Title: Uncharacterized protein (BCAM1800), Burkholderia cenocepacia

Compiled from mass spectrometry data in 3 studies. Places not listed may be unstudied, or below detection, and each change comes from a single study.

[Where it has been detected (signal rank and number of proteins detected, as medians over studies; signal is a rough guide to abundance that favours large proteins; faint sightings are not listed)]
cultured cells: rank 1500 of 2800 (2 studies, 790 to 2200)

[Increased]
fliF deletion vs wild type [Burkholderia cenocepacia K56-2 cells]: 1.5× (n=4)

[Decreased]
pglL and OGC double deletion vs wild type [Burkholderia cenocepacia K56-2 whole cells grown in LB]: 2.4× (n=5)